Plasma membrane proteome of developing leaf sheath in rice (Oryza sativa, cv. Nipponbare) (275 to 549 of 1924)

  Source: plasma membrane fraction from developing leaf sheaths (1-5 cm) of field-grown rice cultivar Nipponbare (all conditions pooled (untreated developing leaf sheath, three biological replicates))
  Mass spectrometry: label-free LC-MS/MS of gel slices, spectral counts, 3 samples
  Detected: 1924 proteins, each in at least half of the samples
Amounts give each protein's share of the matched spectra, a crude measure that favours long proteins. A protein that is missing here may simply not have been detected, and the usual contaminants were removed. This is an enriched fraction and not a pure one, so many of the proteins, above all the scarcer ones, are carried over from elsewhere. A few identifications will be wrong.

rank	id	name	share (%)	seen in
275	LOC_Os11g07280	Coatomer subunit beta	0.083	3/3
276	A0A0E0HI36	U-box domain-containing protein	0.082	3/3
277	OsI_33538	40S ribosomal protein S17	0.082	3/3
278	LOC_Os03g63430	Os03g0851300 protein	0.082	3/3
279	P0655A07.5-1	Peptidyl-prolyl cis-trans isomerase	0.082	3/3
280	A0A067Y1U2	Endoglucanase	0.082	2/3
281	A0A0E0GS24	Nitrate transporter	0.081	2/3
282	OsI_08680	Trafficking protein particle complex subunit 11	0.081	3/3
283	RGB1	Guanine nucleotide-binding protein subunit beta	0.081	3/3
284	OsI_01816	Ribosomal_L23eN domain-containing protein	0.081	3/3
285	OsI_07870	60S ribosomal protein L6	0.081	3/3
286	OsRPT4	26S proteasome regulatory particle triple-A ATPase subunit4	0.08	3/3
287	Os04g0606500	OSJNBa0035M09.9 protein	0.08	3/3
288	A0A0E0IVN8	UDP-arabinopyranose mutase	0.08	3/3
289	P0450A04.137	Putative CRK1 protein(Cdc2-related kinase 1)	0.08	3/3
290	OsI_20631	Ras-related protein Rab7	0.079	3/3
291	Os05g0157200	Os05g0157200 protein	0.079	3/3
292	OsI_01485	MDR-like ABC transporter	0.079	3/3
293	SWEET1A	Bidirectional sugar transporter SWEET1a	0.078	3/3
294	OsJ_33541	Protein kinase domain-containing protein	0.078	3/3
295	Os01g0351300	Exocyst complex component	0.078	3/3
296	A0A0E0HJW3	X8 domain-containing protein	0.077	3/3
297	A0A0E0GIZ6	PCI domain-containing protein	0.077	3/3
298	Os06g0111400	Os06g0111400 protein	0.076	3/3
299	OsI_06001	TIP120 domain-containing protein	0.076	3/3
300	A0A0E0FT83	60S ribosomal protein L18a	0.076	3/3
301	A0A0E0FV05	Protein kinase domain-containing protein	0.076	3/3
302	OsJ_32036	Protein kinase domain-containing protein	0.076	2/3
303	A0A0E0H718	MPN domain-containing protein	0.075	3/3
304	Os04g0551800	OSJNBa0010H02.6 protein	0.075	3/3
305	Os05g0353400	Importin beta 1	0.075	3/3
306	OsJ_09260	FAS1 domain-containing protein	0.075	3/3
307	P0524G08.123	Trafficking protein particle complex subunit	0.075	3/3
308	OsI_13132	Proteasome subunit beta	0.075	3/3
309	A0A0E0FF65	Leucine-rich repeat-containing N-terminal plant-type domain-containing protein	0.075	3/3
310	Os01g0736900	Reticulon-like protein	0.074	3/3
311	Os09g0446200	Gamma-tubulin complex component	0.074	3/3
312	Os02g0699600	Os02g0699600 protein	0.073	3/3
313	ER1	LRR receptor-like serine/threonine-protein kinase ER1	0.073	3/3
314	OsI_16727	ABC transporter domain-containing protein	0.073	3/3
315	Os10g0436800	Os10g0436800 protein	0.073	3/3
316	OsI_08905	Auxin efflux carrier component	0.072	3/3
317	LOC_Os03g08440	40S ribosomal protein SA	0.072	3/3
318	H0402C08.9	Pyruvate kinase	0.072	3/3
319	Os07g0200000	Os07g0200000 protein	0.072	3/3
320	A0A0E0GMK1	Glutathione peroxidase	0.072	3/3
321	Q7FV25	Vacuolar proton pump subunit B	0.071	3/3
322	LOC_Os12g37650	Expressed protein	0.071	3/3
323	A0A0E0HLW6	Small ribosomal subunit protein uS8c	0.071	3/3
324	A0A0E0GG49	Protein kinase domain-containing protein	0.071	3/3
325	TPI	Triosephosphate isomerase, cytosolic	0.071	3/3
326	A0A0E0G262	Protein kinase domain-containing protein	0.071	3/3
327	OsI_10996	NAD(P)-bd_dom domain-containing protein	0.071	3/3
328	A0A0E0FR75	60S ribosomal protein L37a	0.07	3/3
329	A0A0E0I2P6	Importin N-terminal domain-containing protein	0.07	3/3
330	OsJ_11083	AAI domain-containing protein	0.07	3/3
331	OsJ_28414	Protein kinase domain-containing protein	0.07	3/3
332	LOC_Os03g42220	Os03g0619400 protein	0.07	3/3
333	OsI_19569	Peptidase_M24 domain-containing protein	0.07	3/3
334	Os01g0784800	Os01g0784800 protein	0.07	3/3
335	Os06g0687800	Os06g0687800 protein	0.07	3/3
336	A0A0E0I616	AAA domain-containing protein	0.07	3/3
337	A0A0E0G8Z2	Uncharacterized protein	0.07	3/3
338	A0A0E0H8W3	DUF4005 domain-containing protein	0.07	3/3
339	Os11g0169200	Putative auxin transporter-like protein 4	0.07	3/3
340	OSJNBb0041B22.109	Receptor-like serine/threonine-protein kinase	0.069	3/3
341	Os03g0139100	Os03g0139100 protein	0.069	3/3
342	OsJ_08992	Uncharacterized protein	0.069	3/3
343	P0485B12.19	Putative receptor-like protein kinase	0.069	3/3
344	Os01g0133900	Os01g0133900 protein	0.069	3/3
345	A0A516UX48	Peptidase T1 family	0.068	3/3
346	OsI_14218	Uncharacterized protein	0.068	3/3
347	SERK2	LRR receptor kinase SERK2	0.068	3/3
348	OsJ_22426	T-complex protein 1 subunit eta	0.067	3/3
349	Os04g0533300	OSJNBb0039L24.13 protein	0.067	3/3
350	Os07g0201100	Coatomer subunit gamma-2	0.067	3/3
351	LOC_Os11g38949	40S ribosomal protein S9, putative, expressed	0.067	2/3
352	OsI_17228	Secretory carrier-associated membrane protein	0.067	3/3
353	A0A0E0IE01	FAS1 domain-containing protein	0.067	3/3
354	OsI_30063	Protein kinase domain-containing protein	0.066	3/3
355	A0A0E0FLZ9	KOW domain-containing protein	0.066	3/3
356	Os05g0155601	Importin subunit alpha-1b	0.066	3/3
357	LOC_Os03g05812	Expressed protein	0.066	2/3
358	OsI_15195	CASP-like protein 2A1	0.066	3/3
359	PK2	Transmembrane protein kinase	0.066	3/3
360	LOC_Os03g59740	ADP-ribosylation factor	0.066	3/3
361	OsI_14701	Glyco_transf_28 domain-containing protein	0.065	2/3
362	A0A0E0GNH0	Proteasome endopeptidase complex	0.065	3/3
363	Os01g0681200	Os01g0681200 protein	0.065	3/3
364	OsI_13967	CCT-theta	0.065	3/3
365	A0A0E0GVD1	Cellulose synthase	0.065	3/3
366	A0A0E0I080	Fiber protein Fb34	0.065	3/3
367	OsI_17434	Gamma-soluble NSF attachment protein	0.065	3/3
368	A0A0E0G5S1	AAA domain-containing protein	0.064	3/3
369	A0A0E0G607	MHD domain-containing protein	0.064	3/3
370	CML7	Probable calcium-binding protein CML7	0.064	3/3
371	A0A0E0IVU4	Protein kinase domain-containing protein	0.064	3/3
372	Os05g0207700	Os05g0207700 protein	0.064	3/3
373	LOC_Os10g41410	Nucleoside diphosphate kinase	0.063	3/3
374	OsI_19839	RING-type E3 ubiquitin transferase	0.063	3/3
375	LOC_Os06g02144.1	6-phosphogluconate dehydrogenase, decarboxylating	0.063	3/3
376	Os02g0534800	40S ribosomal protein S14	0.063	3/3
377	KIN14I	Kinesin-like protein KIN-14I	0.063	2/3
378	OsJ_16095	26S proteasome non-ATPase regulatory subunit 1 homolog	0.063	2/3
379	Os08g0500300	Probable protein phosphatase 2C 66	0.062	3/3
380	A0A0E0IFE9	RHOMBOID-like protein	0.062	3/3
381	OsJ_00954	Reticulon-like protein	0.062	3/3
382	A0A0E0FQE3	Isocitrate dehydrogenase	0.062	3/3
383	TON1	Tonneau 1	0.062	3/3
384	A0A0E0I240	V-type proton ATPase subunit H	0.062	3/3
385	LOC_Os03g57140	Expressed protein	0.062	3/3
386	Os02g0799300	Os02g0799300 protein	0.062	3/3
387	LOC_Os12g36640	Fiber protein Fb19, putative, expressed	0.062	3/3
388	Os05g0147400	Chaperonin protein	0.061	3/3
389	OsI_25718	Uncharacterized protein	0.061	3/3
390	Os01g0195400	Os01g0195400 protein	0.061	3/3
391	ACLB-1	ATP-citrate synthase beta chain protein 1	0.061	3/3
392	PFP-BETA	Pyrophosphate--fructose 6-phosphate 1-phosphotransferase subunit beta	0.061	3/3
393	Os02g0521300	Os02g0521300 protein	0.061	3/3
394	OSJNBb0033N16.5	Os03g0712700 protein	0.061	3/3
395	P0560B08.122	Putative CDPK-related protein kinase	0.061	3/3
396	LOC_Os12g43600	Glycine-rich RNA-binding protein GRP1A, putative, expressed	0.061	3/3
397	LOC_Os03g12730	Os03g0228800 protein	0.061	3/3
398	Os03g0301700	Probable protein phosphatase 2C 33	0.061	3/3
399	OsI_19014	Uncharacterized protein	0.061	3/3
400	Os06g0177100	Proteasome subunit alpha type-4-3	0.061	3/3
401	Os06g0178900	Os06g0178900 protein	0.06	3/3
402	HIR1	Hypersensitive-induced response protein 1	0.06	3/3
403	OJ1287_H05.17-1	Os02g0437800 protein	0.06	3/3
404	OJ1793_E11.120	Os07g0520400 protein	0.06	3/3
405	A0A0E0G2Y4	Protein kinase domain-containing protein	0.06	3/3
406	OsPBE1	Proteasome subunit beta	0.06	3/3
407	A0A0E0IMC3	Proteasome subunit beta	0.059	3/3
408	OSJNBa0014C03.6	Uncharacterized protein	0.058	3/3
409	A0A0E0I6N3	Small ribosomal subunit protein uS15 N-terminal domain-containing protein	0.058	3/3
410	A0A0E0GDS7	AAA domain-containing protein	0.058	3/3
411	OsI_18470	EF-hand domain-containing protein	0.058	3/3
412	OsI_09450	Aldo_ket_red domain-containing protein	0.058	3/3
413	OsJ_24768	Protein kinase domain-containing protein	0.058	3/3
414	MAPKKK27	Mitogen activated protein kinase kinase kinase 27	0.058	3/3
415	Os06g0571400	Elongation factor 1-gamma 3	0.058	3/3
416	A0A0E0HHL6	WPP domain-containing protein	0.058	2/3
417	Os04g0681400	OSJNBa0032F06.5 protein	0.057	2/3
418	OsJ_08991	Protein kinase domain-containing protein	0.057	3/3
419	Os02g0717100	Os02g0717100 protein	0.057	3/3
420	OsI_18108	Eukaryotic translation initiation factor 3 subunit F	0.057	3/3
421	GPA1	Guanine nucleotide-binding protein alpha-1 subunit	0.057	3/3
422	Os03g0109600	Nascent polypeptide-associated complex subunit beta	0.057	3/3
423	Os06g0711900	Os06g0711900 protein	0.057	3/3
424	P0583G08.19-1	Os01g0171000 protein	0.057	3/3
425	OsI_01645	Protein kinase domain-containing protein	0.057	3/3
426	A0A0E0IYA5	Tetraspanin-2	0.057	3/3
427	A0A0E0GPB8	RAP domain-containing protein	0.057	3/3
428	A0A0E0J582	TCTP domain-containing protein	0.057	2/3
429	LOC_Os11g21990	Expressed protein	0.056	3/3
430	OsI_09094	Proteasome subunit beta	0.056	3/3
431	OsI_22198	Annexin	0.056	3/3
432	Os07g0558800	Os07g0558800 protein	0.056	3/3
433	OsI_35649	Abhydrolase_3 domain-containing protein	0.056	3/3
434	OsI_33988	Uncharacterized protein	0.056	3/3
435	LOC_Os10g41960	Eukaryotic translation initiation factor 3 subunit B	0.056	3/3
436	OsI_35258	60S ribosomal protein L3	0.055	3/3
437	A0A0E0G0D5	Eukaryotic translation initiation factor 3 subunit C	0.055	2/3
438	Os02g0332200	T-complex protein 1 subunit delta	0.055	3/3
439	A0A0E0IXN2	40S ribosomal protein S16	0.055	3/3
440	A0A1L2JKJ5	Fructose-bisphosphate aldolase	0.055	3/3
441	LOC_Os11g37050	Leucine Rich Repeat family protein, expressed	0.054	3/3
442	A0A0E0GVP0	Uncharacterized protein	0.054	3/3
443	PP2A1	Serine/threonine-protein phosphatase PP2A-1 catalytic subunit	0.054	3/3
444	KIN7D	Kinesin-like protein KIN-7D, chloroplastic	0.054	3/3
445	OsI_23870	Proteasome subunit beta	0.054	3/3
446	OSJNBb0016M10.6	DUF7792 domain-containing protein	0.054	3/3
447	A0A0E0IQ53	Ribosomal_S10 domain-containing protein	0.054	3/3
448	OsJ_21705	T-complex protein 1 subunit epsilon	0.054	3/3
449	A0A0E0J3K5	X8 domain-containing protein	0.053	3/3
450	Os01g0756600	Os01g0756600 protein	0.053	3/3
451	OsI_26532	non-specific serine/threonine protein kinase	0.053	3/3
452	OsI_07318	Protein kinase domain-containing protein	0.053	3/3
453	Smt1-1	Cycloartenol-C-24-methyltransferase 1	0.053	3/3
454	A0A0E0FPF2	Protein YIPF	0.053	3/3
455	OSJNBb0033N16.3	non-specific serine/threonine protein kinase	0.053	3/3
456	A0A0E0FZ84	S10_plectin domain-containing protein	0.052	3/3
457	Os07g0681100	Os07g0681100 protein	0.052	3/3
458	OsI_17131	non-specific serine/threonine protein kinase	0.052	3/3
459	A0A0E0HIK0	Peptidase A1 domain-containing protein	0.052	3/3
460	A0A0E0IGV1	Acetyl-CoA C-acetyltransferase	0.052	3/3
461	Os04g0619800	OSJNBa0058K23.15 protein	0.052	3/3
462	OsI_04513	Ribosomal protein	0.051	3/3
463	OsI_02910	non-specific serine/threonine protein kinase	0.051	2/3
464	P0460C04.27-1	Os01g0833800 protein	0.051	3/3
465	Os06g0608300	Os06g0608300 protein	0.051	3/3
466	PAG1	Proteasome subunit alpha type-3	0.051	3/3
467	Os01g0547000	Os01g0547000 protein	0.051	3/3
468	A0A0E0GWC2	Protein kinase domain-containing protein	0.051	3/3
469	A0A0E0H5V1	Coatomer subunit epsilon	0.051	3/3
470	Os09g0570300	Os09g0570300 protein	0.051	3/3
471	Os06g0538900	Os06g0538900 protein	0.051	3/3
472	LOC_Os03g44560	Expressed protein	0.051	3/3
473	Os06g0731800	Clathrin light chain 2	0.051	3/3
474	OsI_28779	Cation-chloride cotransporter 1	0.05	2/3
475	Os07g0585100	Os07g0585100 protein	0.05	2/3
476	OsI_08819	Uncharacterized protein	0.05	3/3
477	A0A0E0IAA7	Ribosomal_L7Ae domain-containing protein	0.05	3/3
478	OsI_22405	Uncharacterized protein	0.05	3/3
479	Os04g0670000	Reticulon-like protein	0.05	3/3
480	OsRpt6	26S proteasome ATPase subunit Rpt6	0.05	3/3
481	A0A0E0FQY3	Peroxiredoxin	0.05	3/3
482	OsI_22823	TIP22	0.05	3/3
483	TBP1	26S proteasome regulatory subunit 6A homolog	0.049	3/3
484	OsI_01884	40S ribosomal protein S4	0.049	2/3
485	RPS7	Small ribosomal subunit protein eS7	0.049	3/3
486	OSJNBb0081K01.9	60S ribosomal protein L13a-2, putative, expressed	0.049	3/3
487	P0592C06.125	Eukaryotic translation initiation factor 3 subunit E	0.049	3/3
488	CESA6	Probable cellulose synthase A catalytic subunit 6 [UDP-forming]	0.048	3/3
489	OsI_20013	ARM repeat N-terminal plant domain-containing protein	0.048	3/3
490	OsI_11454	EGF_CA domain-containing protein	0.048	3/3
491	Os04g0349500	40S ribosomal protein S8	0.048	3/3
492	A0A0E0FEX6	Ribosomal_S7 domain-containing protein	0.048	3/3
493	A0A0E0H8V8	Tetraspanin	0.048	3/3
494	OJ1191_A10.119	Peptidylprolyl isomerase	0.048	3/3
495	A0A0E0GMH1	Golgi apparatus membrane protein TVP23	0.048	3/3
496	SAM1	S-adenosylmethionine synthase 1	0.048	3/3
497	A0A0E0FUX9	phosphoglycerate mutase (2,3-diphosphoglycerate-independent)	0.047	3/3
498	OsJ_17273	60s ribosomal protein	0.047	3/3
499	A0A0E0IYE1	Pyruvate kinase	0.047	3/3
500	LOC_Os03g60090	Methylenetetrahydrofolate reductase	0.047	3/3
501	A0A0E0FQG9	UBIQUITIN_CONJUGAT_2 domain-containing protein	0.047	3/3
502	A0A0E0HJ91	V-type proton ATPase subunit C	0.047	3/3
503	A0A0E0HHY9	Cytochrome b561 and DOMON domain-containing protein	0.047	3/3
504	OsI_18149	Cytochrome b5 heme-binding domain-containing protein	0.047	3/3
505	A0A0E0HHM0	J domain-containing protein	0.047	3/3
506	OSJNBa0033P04.24	Uncharacterized protein	0.047	3/3
507	OsI_03513	DUF4005 domain-containing protein	0.047	3/3
508	OsJ_00398	Uncharacterized protein	0.047	3/3
509	Os09g0538800	Os09g0538800 protein	0.047	3/3
510	LOC_Os03g55830	Os03g0767600 protein	0.047	3/3
511	LOC_Os03g21510	Os03g0332900 protein	0.047	3/3
512	BAK1	LRR receptor kinase BAK1	0.047	3/3
513	A0A0E0I022	Trafficking protein particle complex subunit	0.046	3/3
514	OsI_03137	V-type proton ATPase subunit E	0.046	3/3
515	Os01g0317800	Os01g0317800 protein	0.046	3/3
516	OsI_29372	Lipocln_cytosolic_FA-bd_dom domain-containing protein	0.046	3/3
517	Os05g0516800	Os05g0516800 protein	0.046	3/3
518	OJ1217B09.2	FH protein interacting protein FIP1, putative, expressed	0.046	3/3
519	OsI_13754	Reticulon-like protein	0.046	3/3
520	Os01g0708600	Trafficking protein particle complex subunit	0.046	3/3
521	OsI_11522	Uncharacterized protein	0.046	3/3
522	Os08g0206900	Os08g0206900 protein	0.046	3/3
523	SYP111	Syntaxin-111	0.046	3/3
524	OsI_03369	ENTH domain-containing protein	0.045	3/3
525	A0A345YV75	Ascobate peroxidase	0.045	3/3
526	A0A0E0J5U2	UBA_e1_C domain-containing protein	0.045	3/3
527	A0A0E0GGA0	Uncharacterized protein	0.045	3/3
528	A0A0E0H2M9	Cytochrome b561 and DOMON domain-containing protein	0.045	3/3
529	A0A0E0I4V7	Uncharacterized GPI-anchored protein At5g19230-like domain-containing protein	0.045	3/3
530	LOC_Os12g38110	Importin-beta N-terminal domain containing protein, expressed	0.045	3/3
531	OsJ_28268	Uncharacterized protein	0.045	3/3
532	OsI_26146	SH3 domain-containing protein	0.045	3/3
533	A0A0E0I816	Aconitate hydratase	0.045	3/3
534	OSJNBa0094F01.3	PRA1 family protein	0.045	3/3
535	A0A0E0HKA1	LIMR family protein	0.045	3/3
536	PP2A2	Serine/threonine-protein phosphatase PP2A-2 catalytic subunit	0.045	3/3
537	A0A0E0I9H5	Uncharacterized protein	0.045	3/3
538	OsI_21543	Kinesin-like protein	0.045	3/3
539	SCAMP5	Secretory carrier-associated membrane protein 5	0.045	3/3
540	A0A0E0GA06	F-box domain-containing protein	0.045	3/3
541	OsJ_13124	40S ribosomal protein S23	0.044	2/3
542	A0A0E0HYR3	Calreticulin	0.044	2/3
543	A0A0E0H6H0	Uncharacterized protein	0.044	3/3
544	Os05g0274900	Ribosomal protein L15	0.044	3/3
545	P0692C11.36-1	Os01g0707300 protein	0.044	3/3
546	P0702E04.24-2	Lipid transfer protein-like	0.044	3/3
547	OsI_28440	Uncharacterized protein	0.044	3/3
548	RAC3	Rac-like GTP-binding protein 3	0.044	3/3
549	OSJNBb0076N15.12	3-ketoacyl-CoA synthase	0.044	3/3